## Pseudomonas putida PP_0994 (RNA polymerase sigma factor)

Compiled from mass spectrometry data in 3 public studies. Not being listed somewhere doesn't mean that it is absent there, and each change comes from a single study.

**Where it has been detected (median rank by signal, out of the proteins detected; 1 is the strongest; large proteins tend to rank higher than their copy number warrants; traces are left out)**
cultured cells	rank 1800 of 2600 (1 study)

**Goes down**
L-malate added to D-alanine vs D-alanine alone [engineered Pseudomonas putida KT2440 strain grown in M9 minimal medium]: quantified only in alanine (n=3)
0.5 uM PQQ vs DMSO, start-phase culture [Pseudomonas putida KT2440 cells]: 1.7x (n=4)